# 2'-O-Methylinosine

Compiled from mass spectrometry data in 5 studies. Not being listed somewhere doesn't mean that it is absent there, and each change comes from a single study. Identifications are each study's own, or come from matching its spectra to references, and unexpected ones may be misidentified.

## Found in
* amniotic fluid (Homo sapiens) | 1 study
* urine (Homo sapiens) | 1 study
* cultured cells (Methanococcus maripaludis) | 1 study
* cecal contents (Mus musculus) | 1 study
* cecal contents (Mus musculus with Eggerthella lenta) | 1 study
* large intestine contents (Mus musculus) | 1 study
* large intestine contents (Mus musculus with Eggerthella lenta) | 1 study
* small intestine contents (Mus musculus) | 1 study
* small intestine contents (Mus musculus with Eggerthella lenta) | 1 study
* cultured cells (Thermococcus kodakarensis) | 1 study
* cultured cells (Thermococcus sp. AM4) | 1 study
* small intestine lumen (microbial community with Homo sapiens) | 1 study

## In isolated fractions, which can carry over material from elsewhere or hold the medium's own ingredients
* cultured cells, mRNA-enriched RNA (Thermococcus sp. AM4) | 1 study